## cpb (F-actin-capping protein subunit beta), Drosophila melanogaster

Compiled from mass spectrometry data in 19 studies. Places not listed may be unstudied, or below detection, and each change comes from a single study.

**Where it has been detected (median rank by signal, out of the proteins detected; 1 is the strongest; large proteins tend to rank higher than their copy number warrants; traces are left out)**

  S2R+ cells  no. 690 of 4200 (1 study)
  midgut  no. 470 of 1900 (2 studies, 420 to 520)
  S2 cells  no. 410 of 1400 (1 study)
  S2 cells (Drosophila melanogaster with Cricket paralysis virus)  no. 420 of 1400 (1 study)
  preblastoderm embryo extract  no. 730 of 2500 (1 study)
  prepupa  no. 1300 of 6900 (1 study)
  larva  no. 1400 of 5100 (2 studies)
  testis  no. 1500 of 5700 (1 study)
  whole body  no. 1600 of 4900 (2 studies, 1400 to 1800)
  head  no. 1600 of 4600 (4 studies, 480 to 1800)
  female reproductive tract  no. 1000 of 1700 (1 study)
  male accessory gland  no. 1100 of 1600 (1 study)
  flight muscle  no. 1400 of 2200 (1 study)

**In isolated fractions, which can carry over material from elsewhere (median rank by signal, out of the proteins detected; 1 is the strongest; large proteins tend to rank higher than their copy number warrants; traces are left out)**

  L2-4 cells, chromatin  no. 250 of 3400 (1 study)
  L2-4 cells, cytoplasm  no. 270 of 3300 (1 study)
  L2-4 cells, soluble nuclear extract  no. 360 of 3800 (1 study)
  L2-4 cells, membranes  no. 500 of 3900 (1 study)
  L2-4 cells, final pellet  no. 610 of 3300 (1 study)

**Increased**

  indirect flight muscles of adult Drosophila melanogaster | salm knockdown vs wild type | 2.7× (n=2)

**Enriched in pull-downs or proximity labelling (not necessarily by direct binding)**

  immunoprecipitates from synaptosome preparations of adult Drosophila melanogaster heads | anti-BRP immunoprecipitation vs IgG control | 8.4× (n=4)
  anti-Myc immunoprecipitates from Drosophila melanogaster S2 cells | Myc::Ecd del34 pull-down vs mock | 3.3× (n=4)

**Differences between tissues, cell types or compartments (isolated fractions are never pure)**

  Drosophila melanogaster | jump muscle vs flight muscle | 3.3× higher (n=2)